Title: TRRAP – Transformation/transcription domain associated protein in Chlorocebus sabaeus

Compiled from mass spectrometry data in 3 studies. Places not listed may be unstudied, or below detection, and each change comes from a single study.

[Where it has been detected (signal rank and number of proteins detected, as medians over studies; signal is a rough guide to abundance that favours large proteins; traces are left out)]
Vero E6 cells (Chlorocebus sabaeus with Severe acute respiratory syndrome coronavirus 2) [#1700 of 5200 (2 studies, 1200 to 2200)]
Vero E6 cells [#1700 of 5100 (2 studies, 1400 to 2100)]
COS-7 cells [#2300 of 7900 (1 study)]